## PLXNB2 (Plexin-B2) in Homo sapiens (entries 1 to 260 of 1042)

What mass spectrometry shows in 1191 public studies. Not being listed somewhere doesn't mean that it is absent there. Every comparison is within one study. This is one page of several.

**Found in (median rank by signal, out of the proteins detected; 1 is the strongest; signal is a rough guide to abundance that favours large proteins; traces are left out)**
* placental villi (Homo sapiens with Zika virus) | rank 86 of 3200 (1 study)
* perirhinal cortex | rank 180 of 4900 (1 study)
* proximal tubular epithelial cells | rank 220 of 6400 (1 study)
* alveoli | rank 110 of 1400 (1 study)
* small airway | rank 150 of 2600 (1 study)
* pancreatic stroma | rank 230 of 5300 (1 study)
* SW1710 cells | rank 170 of 2500 (1 study)
* iPSC-derived neural cells | rank 340 of 8300 (1 study)
* cervical squamous cell carcinoma cells | rank 310 of 6300 (1 study)
* THP-1 macrophages (Homo sapiens with Vaccinia virus) | rank 340 of 7200 (1 study)
* GSC456 glioblastoma stem cells | rank 330 of 7000 (1 study)
* osteoblasts | rank 340 of 7100 (1 study)
* NCI-H929 cells | rank 400 of 8500 (1 study)
* DKFZ-BT40 cells | rank 330 of 5600 (1 study)
* epithelium overlying fibroblastic foci | rank 230 of 2500 (1 study)
* D283 Med cells | rank 440 of 9600 (1 study)
* A-498 cells | rank 400 of 7400 (1 study)
* DKFZ-BT66 cells | rank 370 of 5700 (1 study)
* HBLAK cells | rank 250 of 2400 (1 study)
* MRC-5 cells (Homo sapiens with Simian adenovirus Y25 with Severe acute respiratory syndrome coronavirus 2) | rank 400 of 5900 (1 study)
* N/TERT-1 keratinocytes | rank 430 of 6900 (1 study)
* mesangial cells | rank 440 of 6800 (1 study)
* LM2 cells | rank 480 of 7400 (1 study)
* astrocytes (Homo sapiens with Human immunodeficiency virus 1 with Severe acute respiratory syndrome coronavirus 2) | rank 440 of 5600 (1 study)
* Kasumi-1 cells | rank 400 of 4500 (1 study)
* BT-20 cells | rank 530 of 8100 (1 study)
* honeycomb cyst airway | rank 360 of 3500 (1 study)
* SU.86.86 cells | rank 540 of 7900 (1 study)
* RT-112 cells | rank 310 of 2600 (1 study)
* RC-K8 cells | rank 550 of 7800 (1 study)
* iPSC-derived astrocytes (Homo sapiens with JC polyomavirus) | rank 540 of 7600 (1 study)
* renal proximal tubular epithelial cells | rank 560 of 7500 (1 study)
* HFFF-TERT fibroblasts (Homo sapiens with human cytomegalovirus) | rank 490 of 5800 (1 study)
* craniopharyngioma | rank 390 of 3600 (1 study)
* COR-L24 cells | rank 600 of 8500 (1 study)
* astrocytes (Homo sapiens with Severe acute respiratory syndrome coronavirus 2) | rank 490 of 5600 (1 study)
* renal proximal tubular epithelial cells (Homo sapiens with BK polyomavirus) | rank 580 of 7500 (1 study)
* KYSE-270 cells | rank 600 of 8300 (1 study)
* iPSC-derived cardioids | rank 450 of 4600 (1 study)
* NCI-H1568 cells | rank 570 of 7200 (1 study)
* iPSC-derived retinal pigment epithelium | rank 590 of 7600 (1 study)
* valve interstitial cells | rank 590 of 7600 (1 study)
* giant cell tumor of bone cells | rank 580 of 7000 (1 study)
* gingival fibroblasts (Homo sapiens with Human alphaherpesvirus 1) | rank 510 of 5200 (1 study)
* kidney tubular epithelial cells | rank 680 of 9200 (1 study)
* iPSC-derived neuronal cells | rank 640 of 7600 (1 study)
* urothelial cells | rank 630 of 7500 (1 study)
* kidney tubulointerstitium | rank 600 of 6800 (1 study)
* HFFF2 cells | rank 610 of 6700 (1 study)
* urothelial cells (Homo sapiens with BK polyomavirus) | rank 650 of 7500 (1 study)
* Tig120 fibroblasts | rank 450 of 3500 (1 study)
* SW1990 cells | rank 670 of 7000 (1 study)
* fibroblasts (Homo sapiens with Murine respirovirus) | rank 710 of 7300 (1 study)
* bone marrow mesenchymal stem cells | rank 620 of 5500 (2 studies, 540 to 700)
* bone marrow stromal stem cells | rank 500 of 3700 (1 study)
* retinal pigment epithelium | rank 710 of 7100 (1 study)
* SNU-C5 cells (Homo sapiens with Escherichia coli) | rank 810 of 9100 (1 study)
* differentiated neural progenitor cells | rank 660 of 5900 (1 study)
* TEX cells | rank 700 of 6800 (1 study)
* synovial membrane | rank 720 of 7000 (1 study)
* medulloblastoma | rank 770 of 7700 (2 studies, 760 to 780)
* SNU-C5 cells | rank 790 of 8000 (1 study)
* medulloblastoma tumor | rank 810 of 8300 (1 study)
* intestinal epithelial cell monolayers | rank 660 of 5500 (1 study)
* RERF-LC-KJ cells | rank 510 of 3300 (1 study)
* tumor | rank 710 of 6200 (1 study)
* A549 cells (Homo sapiens with Simian adenovirus Y25 with Severe acute respiratory syndrome coronavirus 2) | rank 730 of 6400 (1 study)
* hepatic stellate cells | rank 750 of 6400 (1 study)
* nasal mucosa | rank 590 of 4000 (1 study)
* bladder cancer cell lines | rank 660 of 4900 (1 study)
* temporal artery | rank 610 of 4200 (1 study)
* pleura | rank 710 of 5500 (1 study)
* GP2d cells | rank 760 of 6200 (1 study)
* Hep3B2.1-7 cells | rank 790 of 6600 (1 study)
* HFFF-TERT fibroblasts (Homo sapiens with Vaccinia virus) | rank 830 of 6900 (2 studies, 540 to 1100)
* lentoid bodies | rank 930 of 8700 (1 study)
* occipital artery | rank 660 of 4200 (1 study)
* prostate cancer cells | rank 860 of 7100 (3 studies, 600 to 2700)
* CHME3 cells | rank 630 of 3800 (1 study)
* HFFF-TERT fibroblasts | rank 860 of 6900 (2 studies, 460 to 1300)
* iris | rank 560 of 2800 (1 study)
* vitreous humor | rank 260 of 590 (2 studies, 210 to 310)
* prostate tumor orthograft (Homo sapiens with Mus musculus) | rank 580 of 3000 (1 study)
* organotypic epidermis | rank 880 of 6700 (1 study)
* A549-hACE2 cells (Homo sapiens with Severe acute respiratory syndrome coronavirus 2) | rank 880 of 6700 (1 study)
* ARPE-19 cells | rank 870 of 6600 (2 studies, 250 to 1500)
* pericytes | rank 870 of 6500 (1 study)
* pericytes (Homo sapiens with Severe acute respiratory syndrome coronavirus 2) | rank 880 of 6500 (1 study)
* OECM-1 cells | rank 900 of 6700 (1 study)
* A549-hACE2 cells | rank 900 of 6700 (1 study)
* cerebrospinal fluid | rank 320 of 860 (25 studies, middle half 280 to 400)
* 1321N1 cells | rank 1200 of 11000 (1 study)
* HCCLM3 cells | rank 860 of 5800 (1 study)
* MDA-MB-468 cells | rank 850 of 5600 (5 studies, 510 to 2000)
* MCF7 and T47D cells | rank 980 of 7400 (1 study)
* blood platelets | rank 700 of 3700 (2 studies, 470 to 920)
* pericytes (Homo sapiens with Human immunodeficiency virus 1 with Severe acute respiratory syndrome coronavirus 2) | rank 930 of 6500 (1 study)
* stem cell-derived cardiomyocyte aggregates | rank 730 of 4000 (1 study)
* LS180 cells | rank 1200 of 11000 (1 study)
* osteosarcoma cells | rank 1000 of 7100 (1 study)
* pancreatic neuroendocrine neoplasm | rank 990 of 7000 (1 study)
* ERα-CALUX cells | rank 820 of 4700 (1 study)
* OCI-Ly1 cells | rank 1100 of 7900 (1 study)
* hair shaft | rank 260 of 440 (1 study)
* bronchial epithelial cells (Homo sapiens with Severe acute respiratory syndrome-related coronavirus) | rank 900 of 5400 (1 study)
* Panc 10.05 cells | rank 910 of 5500 (1 study)
* SNU-423 cells | rank 1000 of 6600 (1 study)
* bronchial epithelial cells (Homo sapiens with Severe acute respiratory syndrome coronavirus 2) | rank 900 of 5400 (1 study)
* ABC-1 cells | rank 720 of 3300 (1 study)
* iPSC-derived microglia | rank 1000 of 6700 (2 studies, 500 to 1600)
* MFM223 and MDA-MB-231 cells | rank 1000 of 6900 (1 study)
* monocyte-derived mature dendritic cells (Homo sapiens with Human alphaherpesvirus 1) | rank 790 of 3900 (1 study)
* bile duct | rank 860 of 4600 (1 study)
* iPSC-derived cortical neurons | rank 950 of 5500 (2 studies, 280 to 1600)
* JJN-3 cells | rank 1200 of 8400 (1 study)
* cortical organoids | rank 900 of 4900 (4 studies, 410 to 1300)
* colon organoids | rank 950 of 5400 (2 studies, 600 to 1300)
* colon goblet cells | rank 1100 of 6800 (1 study)
* A673 cells | rank 1000 of 5900 (2 studies, 710 to 1300)
* 1BR3-hTERT cells | rank 1100 of 7400 (1 study)
* myospheres | rank 650 of 2500 (1 study)
* TT cells | rank 1200 of 8100 (1 study)
* enteroids | rank 1000 of 6300 (1 study)
* HPAC cells | rank 860 of 4300 (2 studies, 720 to 1000)
* glioblastoma cells | rank 1100 of 6800 (4 studies, 990 to 1600)
* urothelial tumor cells | rank 810 of 3700 (1 study)
* A549 cells (Homo sapiens with Human adenovirus C serotype 5) | rank 1000 of 5600 (1 study)
* VM-Cub-1 cells | rank 660 of 2400 (1 study)
* pluripotent stem cell-derived neurons | rank 860 of 4100 (1 study)
* iPSC-derived myoblasts | rank 1000 of 5700 (1 study)
* LS1034 cells | rank 1200 of 7900 (1 study)
* LNCaP AI cells | rank 1100 of 6700 (1 study)
* aqueous humor | rank 390 of 780 (5 studies, 170 to 460)
* HLE-B3 cells | rank 950 of 4600 (1 study)
* HT-1080 cells | rank 1300 of 8200 (3 studies, 1000 to 3100)
* cancer-associated fibroblasts | rank 1200 of 6700 (2 studies, 780 to 1600)
* placenta barrier model | rank 1200 of 7000 (1 study)
* bronchial epithelial cells | rank 970 of 4600 (2 studies, 970 to 980)
* synovial fibroblasts | rank 920 of 4100 (2 studies, 570 to 1300)
* bone marrow mesenchymal stromal cells | rank 1000 of 4800 (2 studies, 790 to 1200)
* H4 cells | rank 1000 of 5100 (1 study)
* patient-derived glioblastoma cells | rank 930 of 4100 (1 study)
* breast cell lines | rank 720 of 2300 (1 study)
* urothelial tumoroids | rank 910 of 3800 (1 study)
* Ishikawa cells | rank 1100 of 5400 (2 studies, 570 to 1600)
* GAMG cells | rank 1200 of 7000 (2 studies, 960 to 1500)
* OCI-AML3 cells | rank 1100 of 5200 (2 studies, 640 to 1500)
* U2OS cells | rank 1100 of 5400 (17 studies, middle half 680 to 2000)
* Calu-3 cells | rank 1300 of 7400 (2 studies, 690 to 1900)
* meningioma | rank 610 of 1600 (2 studies, 600 to 620)
* SaOS-2 cells | rank 1100 of 5400 (2 studies, 940 to 1300)
* SCC13 cells | rank 1000 of 4400 (1 study)
* MEL202 R625G-DEG cells | rank 1400 of 7900 (1 study)
* BT-549 cells | rank 1300 of 7000 (3 studies, 870 to 2300)
* kidney cortex | rank 1000 of 4600 (2 studies, 830 to 1300)
* prefrontal cortex | rank 1400 of 8500 (1 study)
* SCaBER cells | rank 1100 of 5400 (1 study)
* ovarian clear cell carcinoma cells | rank 1200 of 6100 (1 study)
* Huh7 cells | rank 1300 of 7300 (10 studies, middle half 1000 to 2800)
* TIG-3 cells | rank 1300 of 6700 (1 study)
* HFFF-TERT fibroblasts (Homo sapiens with Human betaherpesvirus 5) | rank 1300 of 7000 (2 studies, 580 to 2000)
* SeAx cells | rank 920 of 3500 (1 study)
* Huh7 cells (Homo sapiens with MERS coronavirus) | rank 1300 of 6900 (1 study)
* HFE145 cells | rank 760 of 2400 (1 study)
* Caco-2 cells (Homo sapiens with Severe acute respiratory syndrome coronavirus 2) | rank 1100 of 5100 (4 studies, 830 to 1400)
* naive pluripotent stem cells | rank 1000 of 4300 (1 study)
* bone marrow stromal cells | rank 850 of 2800 (2 studies, 840 to 860)
* gastric cancer cell lines | rank 1400 of 7500 (1 study)
* LNCaP cells | rank 1200 of 6000 (7 studies, 560 to 3400)
* T24 cells | rank 1200 of 5700 (3 studies, 1000 to 2700)
* low-grade serous ovarian carcinoma cell lines | rank 1200 of 5500 (1 study)
* HaCaT cells (Homo sapiens with Human alphaherpesvirus 1) | rank 1200 of 5800 (1 study)
* Calu-3 cells (Homo sapiens with Severe acute respiratory syndrome coronavirus 2) | rank 1400 of 7400 (4 studies, 730 to 2200)
* SKM-1 cells | rank 1300 of 6000 (1 study)
* 3D bone model | rank 950 of 3300 (1 study)
* monocyte-derived mature dendritic cells (Homo sapiens with Human alphaherpesvirus 2) | rank 1000 of 3900 (1 study)
* lung adenocarcinoma cells | rank 1400 of 7100 (2 studies, 1100 to 1700)
* skeletal muscle myotubes | rank 980 of 3400 (2 studies, 450 to 1500)
* blood plasma | rank 510 of 930 (2 studies, 250 to 780)
* hepatocyte-like cells | rank 960 of 3300 (1 study)
* RMG-1 cells | rank 850 of 2500 (1 study)
* PNT1A cells | rank 1200 of 5300 (1 study)
* BJ fibroblasts | rank 850 of 2500 (1 study)
* SD-1 cells | rank 1300 of 5700 (1 study)
* BJ-5ta cells | rank 1400 of 6400 (1 study)
* hTERT RPE-1 cells | rank 1400 of 7100 (3 studies, 710 to 1700)
* macrophages | rank 1000 of 3600 (2 studies, 1000 to 1100)
* CHP-212 cells | rank 760 of 1900 (1 study)
* embryoid bodies | rank 1500 of 7200 (1 study)
* HUVEC-CS cells | rank 1300 of 5900 (1 study)
* differentiated neurons | rank 990 of 3200 (1 study)
* KBM-7 cells | rank 1500 of 7500 (1 study)
* mature monocyte-derived dendritic cells (Homo sapiens with human herpesvirus 1) | rank 1100 of 3800 (1 study)
* pancreatic cancer cell lines | rank 1000 of 3500 (1 study)
* foreskin fibroblasts | rank 960 of 3000 (3 studies, 600 to 1300)
* Huh7 cells (Homo sapiens with SARS coronavirus) | rank 1400 of 6500 (1 study)
* induced neurons | rank 1400 of 6700 (4 studies, 790 to 4000)
* fibroblasts (Homo sapiens with Human betaherpesvirus 5) | rank 1500 of 6900 (1 study)
* HaCaT cells | rank 1200 of 4900 (6 studies, 860 to 2300)
* oral squamous cell carcinoma tissue | rank 730 of 1700 (1 study)
* esophagus | rank 940 of 2800 (6 studies, 330 to 1400)
* skin dermal-epidermal junction | rank 540 of 920 (1 study)
* LX-2 cells | rank 1500 of 7300 (2 studies, 1100 to 2000)
* PL45 cells | rank 900 of 2500 (1 study)
* dermal fibroblasts | rank 1300 of 5300 (10 studies, middle half 900 to 1600)
* SK-BR-3 cells | rank 1400 of 5600 (3 studies, 960 to 1900)
* pancreatic tumor | rank 1600 of 7600 (3 studies, 740 to 1800)
* kidney tubules | rank 1300 of 5000 (1 study)
* Ramos cells | rank 1500 of 6600 (3 studies, 1100 to 2400)
* SK-MEL-28 cells | rank 1900 of 11000 (1 study)
* HMC3 cells | rank 1700 of 8100 (2 studies, 1300 to 2000)
* mitral valve | rank 1000 of 3000 (1 study)
* ML-2 cells | rank 1400 of 5800 (1 study)
* DAOY cells | rank 1400 of 5900 (2 studies, 780 to 2100)
* mesenchymal stem cells | rank 1300 of 4800 (4 studies, 1100 to 1500)
* OCI-AML2 cells | rank 1400 of 5200 (2 studies, 1200 to 1600)
* U251 cells | rank 1400 of 5400 (3 studies, 1200 to 1500)
* transplanted colon organoids | rank 1300 of 4700 (1 study)
* OKF6/TERT1 cells | rank 1200 of 4100 (1 study)
* iPSC-derived skeletal muscle cells | rank 650 of 1200 (1 study)
* luminal progenitor cells | rank 1500 of 5800 (1 study)
* KM12L4a cells | rank 1400 of 5600 (1 study)
* JHOC-5 cells | rank 1600 of 6900 (2 studies, 1200 to 2000)
* AsPC-1 cells | rank 1200 of 4000 (3 studies, 790 to 1900)
* HSMM-C3 cells | rank 1200 of 4100 (1 study)
* EOL-1 cells | rank 1500 of 5900 (1 study)
* coronary artery smooth muscle cells | rank 1200 of 3600 (2 studies, 1100 to 1200)
* WM239A cells | rank 1600 of 7200 (1 study)
* cancer cell lines | rank 1600 of 6900 (2 studies, 1300 to 2000)
* HK-2 cells (Homo sapiens with Severe acute respiratory syndrome coronavirus 2) | rank 1300 of 4300 (1 study)
* lung | rank 1400 of 5300 (6 studies, 520 to 2400)
* prostate | rank 1300 of 4700 (2 studies, 1100 to 1600)
* pancreatic cancer cells | rank 1600 of 6300 (3 studies, 1100 to 2300)
* granulosa cells | rank 1300 of 4600 (3 studies, 1300 to 2300)
* trophectoderm stem cells | rank 1100 of 3000 (1 study)
* choroid plexus organoids | rank 1600 of 6300 (1 study)
* brain | rank 1500 of 5700 (2 studies)
* ovarian tumor | rank 1700 of 7300 (3 studies, 1500 to 2800)
* kidney | rank 1200 of 3600 (6 studies, 780 to 1800)
* THP-1 cells | rank 1400 of 4800 (17 studies, middle half 1300 to 1900)
* brain organoids (Homo sapiens with Oropouche virus) | rank 1500 of 5200 (1 study)
* iPSC-derived astrocytes | rank 1700 of 6800 (4 studies, 630 to 2000)
* midbrain organoids | rank 1300 of 4400 (2 studies, 1100 to 1600)
* SUM159PT cells | rank 1600 of 6000 (4 studies, 1400 to 3400)
* MRC-5 cells | rank 1400 of 4700 (2 studies, 340 to 2400)
* HFF-1 cells (Homo sapiens with Human betaherpesvirus 5) | rank 1400 of 5100 (1 study)
* prostate cancer organoids | rank 1700 of 7100 (1 study)
* SKOV3-IP1 cells | rank 1600 of 6300 (1 study)
* skin | rank 1200 of 3700 (7 studies, 290 to 2100)
* NCI-H292 cells | rank 920 of 2000 (1 study)
* SIG-M5 cells | rank 1600 of 5800 (1 study)
* peripheral blood mononuclear cells | rank 1600 of 6300 (3 studies, 1400 to 3300)
* MD55A3 cells | rank 1800 of 7700 (1 study)
* THP-1 cells (Homo sapiens with Semliki Forest virus) | rank 1400 of 4900 (1 study)
* CFPAC-1 cells | rank 980 of 2300 (1 study)
* metastatic pancreatic ductal adenocarcinoma tumor | rank 1700 of 7000 (1 study)
* A431 cells | rank 1800 of 7900 (3 studies, 970 to 2800)
* OPM-2 cells | rank 1900 of 8100 (1 study)
* glomeruli | rank 1300 of 4000 (2 studies, 1200 to 1500)
* colorectal cancer organoids | rank 1600 of 6200 (3 studies, 1100 to 2100)